Title: Synaptic vesicle 2-related protein (SVOP), Homo sapiens

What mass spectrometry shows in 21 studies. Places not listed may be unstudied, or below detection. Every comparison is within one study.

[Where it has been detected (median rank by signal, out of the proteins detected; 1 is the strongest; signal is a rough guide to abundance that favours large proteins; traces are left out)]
- entorhinal cortex	#550 of 4800 (1 study)
- iPSC-derived cortical neurons	#1700 of 4600 (1 study)
- temporal cortex	#1900 of 4800 (2 studies, 1700 to 2000)
- perirhinal cortex	#1900 of 4900 (1 study)
- CA1 region of hippocampus	#2600 of 5300 (1 study)
- frontal cortex	#2700 of 5500 (2 studies, 2100 to 3200)
- substantia nigra	#2700 of 5200 (1 study)
- prefrontal cortex	#3500 of 8500 (1 study)
- iPSC-derived neurons	#3700 of 7500 (2 studies, 2800 to 4500)
- white matter	#3600 of 6900 (1 study)
- induced neurons	#4400 of 8700 (2 studies, 4200 to 4500)
- iPSC-derived midbrain dopaminergic neurons	#4600 of 6800 (2 studies, 4200 to 4900)
- iPSC-derived neural cells	#5700 of 8300 (1 study)

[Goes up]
- 14 days of differentiation (PBS) vs undifferentiated [human neural stem cells differentiated in culture for 14 days vs human neural stem cells in culture]: quantified only in PBS (n=3)
- Ngn2-induced neurons (18 days) vs hiPSCs [human hiPSC-derived Ngn2-induced neurons vs human hiPSCs]: quantified only in iN neurons (n=2)
- day 1 vs day 0 of neuronal differentiation [H9 human embryonic stem cells differentiating into induced neurons by NGN2 induction]: 2.2× (n=2)
- day 4 vs day 0 of neuronal differentiation [H9 human embryonic stem cells differentiating into induced neurons by NGN2 induction]: 6.3× (n=2)
- day 6 vs day 0 of neuronal differentiation [H9 human embryonic stem cells differentiating into induced neurons by NGN2 induction]: 21× (n=2)
- day 8 vs day 0 of neuronal differentiation [H9 human embryonic stem cells differentiating into induced neurons by NGN2 induction]: 40× (n=2); this study has 2 more such comparisons
- day 7 of neuronal induction vs undifferentiated iPSCs [human iPSC-derived cells carrying doxycycline-inducible NGN2, cultured feeder-free]: quantified only in Day 7 neurons (n=3)
- day 14 of neuronal induction vs undifferentiated iPSCs [human iPSC-derived cells carrying doxycycline-inducible NGN2, cultured feeder-free]: quantified only in Day 14 neurons (n=3)
- differentiated vs undifferentiated, wild type [human SH-SY5Y neuroblastoma cells]: quantified only in Diff WT (n=3)

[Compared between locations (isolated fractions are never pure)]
- density fraction 4 (endo-lysosomal-enriched EVs) vs fraction 1 (plasma membrane-enriched EVs) [extracellular vesicles isolated by density gradient from postmortem brain tissue of individuals with Alzheimer's disease]: 1.9× higher (n=8)
- isolated cerebral vessels vs bulk cortical tissue [cortical brain tissue of healthy adult humans]: 12× lower (n=4)